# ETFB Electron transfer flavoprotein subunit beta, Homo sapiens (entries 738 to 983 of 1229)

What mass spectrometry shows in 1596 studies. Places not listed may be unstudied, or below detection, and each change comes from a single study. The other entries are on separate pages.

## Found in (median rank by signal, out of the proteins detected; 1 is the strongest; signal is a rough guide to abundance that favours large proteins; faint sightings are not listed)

thrombus: no. 650 of 1800 (2 studies, 580 to 730)
blood neutrophils: no. 970 of 3800 (9 studies, middle half 770 to 1100)
breast lobules: no. 470 of 900 (1 study)
trophectoderm-like cells: no. 1500 of 8600 (1 study)
Ewing sarcoma xenograft tumors (Homo sapiens with Mus musculus): no. 1200 of 5600 (1 study)
RD cells (Homo sapiens with Enterovirus A71): no. 810 of 2600 (1 study)
Tig120 fibroblasts: no. 930 of 3500 (1 study)
gastric tumor tissue immune cells: no. 640 of 1600 (1 study)
sonicate fluid: no. 830 of 2700 (1 study)
HFE145 cells: no. 780 of 2400 (1 study)
small airway: no. 820 of 2600 (1 study)
myoblasts: no. 830 of 2700 (2 studies, 800 to 870)
iPSC-derived midbrain progenitor cells: no. 1300 of 6700 (1 study)
HPB-ALL cells: no. 920 of 3200 (1 study)
saliva: no. 560 of 1200 (1 study)
NCI-H1650 cells: no. 940 of 3300 (1 study)
SK-HEP-1 cells: no. 980 of 3600 (1 study)
CCRF-CEM cells: no. 980 of 3600 (1 study)
GP2d cells: no. 1300 of 6200 (1 study)
glomerulus: no. 710 of 1800 (4 studies, 510 to 820)
organotypic epidermis: no. 1400 of 6700 (1 study)
metastatic pancreatic ductal adenocarcinoma tumor: no. 1400 of 7000 (1 study)
RPE1 cells: no. 930 of 3000 (5 studies, 450 to 1200)
fibroblastic foci: no. 760 of 2000 (2 studies, 740 to 780)
urinary bladder: no. 940 of 3100 (2 studies, 780 to 1100)
THP-1 cells (Homo sapiens with Mycobacterium marinum): no. 940 of 3100 (1 study)
pluripotent stem cell-derived neurons: no. 1100 of 4100 (1 study)
ME-1 cells: no. 1300 of 5800 (1 study)
foreskin fibroblasts: no. 940 of 3000 (3 studies, 690 to 1300)
LOUCY cells: no. 1000 of 3600 (1 study)
B-ALL cells: no. 740 of 1800 (1 study)
Caki-1 cells: no. 820 of 2200 (1 study)
temporal cortex: no. 1200 of 4800 (2 studies, 1100 to 1400)
gastric tumor tissue: no. 670 of 1500 (1 study)
low-density neutrophils: no. 1000 of 3200 (1 study)
cortical neurons: no. 820 of 2200 (1 study)
embryoid bodies: no. 1500 of 7200 (1 study)
infrarenal aorta: no. 860 of 2300 (1 study)
WM-266-4 cells: no. 880 of 2500 (1 study)
H9 embryonic stem cells: no. 1200 of 4600 (1 study)
HSB-2 cells: no. 1000 of 3300 (1 study)
SiHa cells: no. 680 of 1400 (1 study)
SK-MEL-239 cells: no. 1200 of 4700 (1 study)
lymph node perfusate: no. 690 of 1500 (1 study)
thyroid: no. 790 of 1900 (3 studies, 310 to 830)
epithelial cells: no. 960 of 2900 (1 study)
ALL-SIL cells: no. 1000 of 3300 (1 study)
RCC4 cells: no. 1400 of 6300 (1 study)
mature scar: no. 690 of 1400 (1 study)
ACHN cells: no. 1100 of 3400 (1 study)
spinal cord: no. 530 of 820 (1 study)
vertebral bone marrow: no. 510 of 760 (1 study)
bronchial epithelial cells (Homo sapiens with Severe acute respiratory syndrome-related coronavirus): no. 1400 of 5400 (1 study)
MRC-5 cells (Homo sapiens with Simian adenovirus Y25 with Severe acute respiratory syndrome coronavirus 2): no. 1400 of 5900 (1 study)
cortical plate: no. 940 of 2600 (1 study)
T-ALL cells: no. 1600 of 7500 (1 study)
NCH82 cells: no. 950 of 2600 (1 study)
endometrial stromal cells: no. 670 of 1300 (1 study)
BxPC-3 cells: no. 1100 of 3300 (3 studies, 530 to 1100)
QH cells: no. 1100 of 3500 (1 study)
iPSC-derived cardiomyocyte differentiation culture: no. 1300 of 4400 (1 study)
3D bone model: no. 1100 of 3300 (1 study)
intervertebral disc: no. 720 of 1400 (1 study)
cerebellar white matter: no. 580 of 890 (1 study)
neutrophils: no. 1100 of 3000 (5 studies, 280 to 1600)
NT2-D1 cells: no. 1300 of 4800 (1 study)
alveoli: no. 720 of 1400 (1 study)
bone marrow mesenchymal progenitor cells: no. 1100 of 3500 (1 study)
anus: no. 990 of 2600 (1 study)
endometrial organoids: no. 630 of 1100 (1 study)
MO3.13 cells: no. 800 of 1700 (3 studies, 800 to 1100)
PEER cells: no. 1100 of 3400 (1 study)
skeletal muscle organoids: no. 600 of 920 (1 study)
3D intestinal model (Homo sapiens with Entamoeba histolytica): no. 690 of 1200 (1 study)
retinal pigment epithelium: no. 1700 of 7100 (1 study)
HEK293T cells (Homo sapiens with Severe acute respiratory syndrome coronavirus 2): no. 1400 of 5200 (1 study)
intervertebral disc (Homo sapiens with Mycobacterium tuberculosis): no. 740 of 1400 (1 study)
JHOC-5 cells: no. 1400 of 5100 (1 study)
neuroblastoma cells: no. 790 of 1600 (3 studies, 420 to 920)
92-1 cells: no. 1100 of 2900 (1 study)
bronchial epithelial cells (Homo sapiens with Severe acute respiratory syndrome coronavirus 2): no. 1500 of 5400 (1 study)
3D intestinal model: no. 660 of 1100 (1 study)
OVCAR-8 cells: no. 1600 of 6000 (3 studies, 1100 to 1800)
pancreatic stellate cells: no. 1000 of 2600 (2 studies, 450 to 1600)
iPSC-derived cortical neurons: no. 1500 of 5500 (2 studies, 790 to 2200)
786-O cells: no. 900 of 1900 (2 studies, 820 to 970)
SNU-475 cells: no. 670 of 1000 (1 study)
seminal vesicle: no. 900 of 1800 (1 study)
adipose-derived stem cells: no. 1200 of 3100 (1 study)
ECRF24 cells: no. 1200 of 3300 (1 study)
cultured breast cell line: no. 1800 of 6900 (1 study)
lymph node: no. 960 of 2000 (1 study)
sputum: no. 1000 of 2200 (2 studies, 1000 to 1100)
D283 Med cells: no. 2200 of 9600 (1 study)
lung airway cells: no. 860 of 1500 (1 study)
colon cancer cells: no. 1800 of 6100 (1 study)
neural stem cell spheroids: no. 1200 of 2600 (1 study)
intestine: no. 1100 of 2400 (2 studies, 510 to 1700)
amnion: no. 1100 of 2100 (1 study)
dermal interstitial fluid: no. 820 of 1300 (1 study)
carotid artery: no. 1100 of 2200 (1 study)
K029A cells: no. 1900 of 6600 (1 study)
trophoblast stem cells: no. 1600 of 4400 (1 study)
femoral artery: no. 1400 of 3600 (1 study)
frontal lobe: no. 1300 of 3000 (1 study)
MCF7-TR cells: no. 840 of 1300 (1 study)
bile: no. 1100 of 2000 (2 studies, 870 to 1300)
SUIT-2.028 cells: no. 1000 of 1700 (1 study)
RMG-1 cells: no. 1200 of 2500 (1 study)
SU-DIPGXIII cells: no. 1200 of 2600 (1 study)
internal thoracic artery endothelial cells: no. 1300 of 3000 (1 study)
UM-UC-3 cells: no. 1600 of 4100 (2 studies, 820 to 2300)
C-28/I2 cells: no. 1500 of 3800 (1 study)
differentiated SH-SY5Y cells: no. 890 of 1300 (1 study)
iPS cells: no. 1500 of 3800 (4 studies, 920 to 1700)
gastric tumor stroma: no. 960 of 1500 (1 study)
decidua: no. 1100 of 1900 (1 study)
appendix: no. 1100 of 2000 (1 study)
HFF-1 cells (Homo sapiens with Monkeypox virus): no. 1400 of 3000 (1 study)
mural thrombus: no. 1100 of 1700 (1 study)
KARPAS-45 cells: no. 1500 of 3400 (1 study)
tear fluid: no. 1400 of 3100 (3 studies, 1400 to 2000)
stratum corneum: no. 1500 of 3500 (1 study)
semen: no. 1100 of 1800 (1 study)
TIG-3 cells: no. 2100 of 6700 (1 study)
hESC-derived organoids: no. 2300 of 7200 (1 study)
Patu-T cells: no. 1400 of 2800 (1 study)
SCaBER cells: no. 2000 of 5400 (1 study)
air-liquid interface bronchial epithelial cultures (Homo sapiens with Rhinovirus C): no. 1200 of 1900 (1 study)
circulating osteoprogenitor cells: no. 1500 of 2900 (1 study)
LN-18 cells: no. 1400 of 2300 (1 study)
IMR-32 cells: no. 1600 of 3200 (1 study)
naive pluripotent stem cells: no. 2000 of 4300 (1 study)
blood: no. 1800 of 3400 (1 study)
AGS cells: no. 2300 of 5300 (3 studies, 1800 to 2600)
NBL-S cells: no. 2100 of 3900 (1 study)
spleen: no. 1900 of 3200 (1 study)
ACH-3P cells: no. 1700 of 2600 (1 study)
low-grade serous ovarian cancer cells: no. 2200 of 3400 (1 study)
LM2 cells: no. 3600 of 7400 (1 study)

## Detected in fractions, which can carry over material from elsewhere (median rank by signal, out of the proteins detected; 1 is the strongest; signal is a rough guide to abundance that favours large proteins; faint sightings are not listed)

K562 cells, mitochondria soluble fraction: no. 28 of 2200 (1 study)
HEK293F cells, microsomes: no. 43 of 3500 (1 study)
K562 cells, mitochondria: no. 45 of 3100 (1 study)
fibroblasts, mitochondria-enriched membranes: no. 71 of 3100 (1 study)
U2OS cells, mitochondria-enriched membranes: no. 86 of 3900 (1 study)
fibroblasts, mitochondria: no. 68 of 2300 (1 study)
HAP1 cells, mitochondria: no. 77 of 2700 (1 study)
liver, low-speed pellet: no. 95 of 3600 (1 study)
HEK293T cells, mitochondria: no. 92 of 2800 (3 studies, 30 to 100)
HEK293 cells, mitochondria: no. 98 of 2900 (7 studies, 13 to 420)
activated naive B cells, membranes: no. 32 of 290 (1 study)
umbilical vein endothelial cells, mitochondria: no. 110 of 2900 (1 study)
adipocytes, mitochondria: no. 95 of 2000 (1 study)
U2OS cells, mitochondrial membranes: no. 130 of 3600 (1 study)
activated naive B cells, organelles: no. 50 of 470 (1 study)
IMR-90 cells, soluble fraction: no. 200 of 7100 (1 study)
MCF7 cells, membrane and organelle fraction: no. 110 of 1800 (1 study)
MDA-MB-231 cells, membranes: no. 180 of 4300 (1 study)
C91/PL cells, virions (Homo sapiens with Human T-lymphotropic virus 1): no. 130 of 2100 (1 study)
umbilical vein endothelial cells, mitochondria (Homo sapiens with Acinetobacter baumannii): no. 150 of 2600 (1 study)
MCF7 cells, nucleus: no. 93 of 980 (1 study)
HCT116 cells, mitochondria: no. 96 of 1000 (1 study)
liver, mitochondria: no. 68 of 480 (1 study)
liver, S9 fraction: no. 91 of 850 (1 study)
HEK293F cells, cytoplasm: no. 240 of 5700 (1 study)
MIA PaCa-2 cells, soluble fraction: no. 150 of 2000 (1 study)
induced pluripotent stem cells, mitochondria-enriched membranes: no. 200 of 3300 (1 study)
HEK293 cells, soluble fraction: no. 240 of 4300 (1 study)
LAPC-4 cells, extracellular vesicles: no. 280 of 5600 (1 study)
liver, RIPA-soluble fraction: no. 190 of 2200 (1 study)
K562 cells, mitochondria insoluble fraction: no. 210 of 2700 (1 study)
spinal cord, synaptoneurosomes: no. 320 of 5500 (1 study)
MCF-7 cells, extracellular vesicles: no. 200 of 2100 (1 study)
MOLM-13 cells, mitochondria: no. 210 of 2100 (1 study)
Huh7 cells, polysomes (Homo sapiens with Poliovirus): no. 150 of 990 (1 study)
substantia nigra, synaptosomes: no. 150 of 1100 (1 study)
SiHa cells, cytoplasm: no. 220 of 2200 (1 study)
engineered vascular tissue, ECM-enriched extract (guanidine): no. 430 of 7800 (1 study)
Huh7 cells, cytoplasm: no. 380 of 5700 (1 study)
HEK293T cells, mitoribosomes: no. 120 of 580 (1 study)
SH-SY5Y cells, mitochondria: no. 280 of 3000 (1 study)
KE-37 cells, centrosomes: no. 290 of 3000 (1 study)
Huh7 cells, polysomes: no. 170 of 990 (1 study)
PC-3 cells, membranes: no. 380 of 4600 (1 study)
skeletal muscle, mitochondria-enriched fraction: no. 190 of 1100 (1 study)
virions (Zaire ebolavirus with Homo sapiens): no. 330 of 3300 (1 study)
HD-MB03 cells, nucleus: no. 280 of 2200 (1 study)
IMR-90 cells, insoluble fraction: no. 520 of 7300 (1 study)
glioblastoma cells, mitochondria-associated membranes: no. 520 of 7500 (1 study)
HEK293 cells, nucleoplasm: no. 380 of 3700 (2 studies, 200 to 550)
liver, RIPA-insoluble fraction: no. 240 of 1600 (1 study)
omentum, extracellular matrix: no. 170 of 730 (1 study)
engineered vascular tissue, soluble extract: no. 580 of 8100 (1 study)
brain microvascular endothelial cells, extracellular vesicles: no. 350 of 2900 (1 study)
glomerulus, cellular fraction: no. 310 of 2300 (1 study)
Huh7 cells, polysomes (Homo sapiens with Zika virus): no. 210 of 960 (1 study)
Huh7 cells, polysomes (Homo sapiens with Dengue virus): no. 200 of 880 (1 study)
DOK cells, migrasomes: no. 330 of 2300 (1 study)
BEAS-2B cells, cytoplasm: no. 430 of 3800 (1 study)
HCT116 cells, nucleus: no. 450 of 4100 (2 studies, 390 to 510)
K562 cells, lysosomes: no. 430 of 3700 (1 study)
angular gyrus, sarkosyl-insoluble fraction: no. 620 of 7500 (1 study)
retina, lysis buffer extract: no. 490 of 4400 (1 study)
trophectoderm stem cells, nanovesicles: no. 340 of 2100 (1 study)
HEK293T cells, lysosomes: no. 390 of 2700 (1 study)
foreskin fibroblasts, cytoplasm: no. 570 of 5900 (1 study)
MRC-5 cells, extracellular vesicles: no. 220 of 830 (1 study)
NCI-H358 cells in decellularized lung scaffold, extracellular matrix extract (Homo sapiens with Rattus norvegicus): no. 420 of 3000 (1 study)
U2OS cells, SDS-insoluble fraction: no. 240 of 1000 (1 study)
HEK293 cells, exported nanoparticle-condensate complexes: no. 390 of 2500 (1 study)
brain, total lysate: no. 260 of 1100 (1 study)
iPSC-derived cortical neurons, insoluble fraction: no. 450 of 3200 (1 study)
kidney tubulointerstitium, extracellular matrix-enriched fraction: no. 310 of 1500 (1 study)
MDA-MB-231 cells, mitochondria: no. 370 of 2100 (1 study)
NCCIT cells, membranes: no. 470 of 3400 (1 study)
blood plasma, extracellular vesicles: no. 420 of 2700 (2 studies, 200 to 640)
HCT116 cells, cytoplasm: no. 450 of 3000 (2 studies, 330 to 560)
fibroblasts, organelles: no. 670 of 6700 (1 study)
Brodmann area 39 cortex, sarkosyl-insoluble fraction: no. 290 of 1200 (1 study)
T47D cells, mitochondria: no. 380 of 2100 (1 study)
retinal pigment epithelium, mitochondria-enriched fraction: no. 550 of 4100 (1 study)
gastric mucus, mucus: no. 270 of 970 (1 study)
vascular smooth muscle cells, extracellular vesicles: no. 550 of 3900 (1 study)
kidney tubulointerstitium, cellular fraction: no. 390 of 2000 (1 study)
cerebral cortex, synaptoneurosomes: no. 650 of 5400 (1 study)
Caco-2 cells, membranes: no. 460 of 2600 (1 study)
white matter, extracellular vesicles: no. 530 of 3500 (1 study)
K562 cells, NP-40-soluble fraction: no. 670 of 5400 (1 study)
AMO-1 cells, cell surface: no. 450 of 2400 (2 studies, 400 to 500)
MCF-12F cells, mitochondria: no. 420 of 2100 (1 study)
BJ fibroblasts, protein aggregates: no. 360 of 1500 (1 study)
liver, microsomes: no. 570 of 3800 (1 study)
fibroblasts, organelles (Homo sapiens with Murine respirovirus): no. 760 of 6700 (1 study)
16HBE14o- cells, microvesicles: no. 590 of 3800 (1 study)
K562 cells, lysosomal insoluble fraction: no. 580 of 3600 (1 study)
HUVEC, extracellular matrix deposit: no. 410 of 1700 (1 study)
hippocampus, lysis buffer extract: no. 660 of 4300 (1 study)
stomach, ultrafiltrate below 10 kDa: no. 430 of 1700 (1 study)
bronchial epithelial cells, mucus: no. 670 of 4000 (1 study)
LNCaP cells, extracellular vesicles: no. 660 of 3800 (1 study)
substantia nigra, neuromelanin granules: no. 460 of 1800 (1 study)
HL-60 cells, nucleus: no. 480 of 1900 (1 study)
retina, RIPA buffer extract: no. 750 of 4600 (1 study)
nasal epithelial cells, mucus: no. 710 of 4000 (1 study)
Caco-2 cells, culture medium: no. 500 of 2000 (1 study)
fibroblasts, nucleus: no. 950 of 6600 (1 study)